== egl-8 (1-phosphatidylinositol 4,5-bisphosphate phosphodiesterase beta egl-8), Caenorhabditis elegans ==

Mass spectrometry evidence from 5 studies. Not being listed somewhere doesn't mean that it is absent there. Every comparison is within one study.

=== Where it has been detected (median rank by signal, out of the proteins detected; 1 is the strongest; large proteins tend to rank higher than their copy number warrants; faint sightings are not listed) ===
* young adult | rank 2600 of 5200 (2 studies, 2000 to 3200)
* whole organism | rank 2200 of 3200 (1 study)
* whole animal | rank 3600 of 6000 (1 study)

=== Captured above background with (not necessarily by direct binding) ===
* streptavidin pull-downs of biotinylated proteins from whole Caenorhabditis elegans animals; DAF-16::TurboID pull-down vs control line pull-down, wild-type background: 26x (n=3)